Title: WD repeat and SOCS box-containing protein 1 (Wsb1), Mus musculus [O54927]

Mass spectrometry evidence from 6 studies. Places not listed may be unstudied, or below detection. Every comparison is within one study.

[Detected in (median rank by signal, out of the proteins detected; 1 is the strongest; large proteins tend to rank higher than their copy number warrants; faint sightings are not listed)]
* 8-cell embryo  rank 1100 of 3900 (2 studies, 950 to 1200)
* morula  rank 1200 of 4300 (2 studies, 1100 to 1300)

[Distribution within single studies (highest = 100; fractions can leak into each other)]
* 8-cell embryo 100, morula 92, 4-cell embryo 62, blastocyst 48, down to MII oocytes 3

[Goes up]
* mouse oocytes and preimplantation embryos | 4-cell embryo vs late 2-cell embryo | 1.9× (n=3)
* mouse oocytes and preimplantation embryos | 8-cell embryo vs 4-cell embryo | 1.6× (n=3)
* mouse Hepa1-6 hepatoma cells | 6-AN/Cys@ZIF-8 (24 h) vs untreated | 2.2× (n=4)

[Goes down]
* splenic follicular B cells from mice, sorted and activated in culture with anti-IgM and IL-4 for 24 h | Myc knockout vs control | quantified only in Control (n=3)
* allograft tumors of mouse melanoma cells grown in C57BL/6 mice | Ndufs4 knockout vs non-targeting control | 1.4× (n=4)